== NCU06457, asparagine--tRNA ligase, Neurospora crassa ==

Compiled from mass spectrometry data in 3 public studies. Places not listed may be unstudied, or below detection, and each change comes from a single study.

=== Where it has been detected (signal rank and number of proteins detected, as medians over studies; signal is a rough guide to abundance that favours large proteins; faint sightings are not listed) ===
* mycelium	rank 140 of 3600 (1 study)
* cultured cells	rank 340 of 3200 (2 studies, 250 to 420)
* conidia	rank 360 of 3600 (1 study)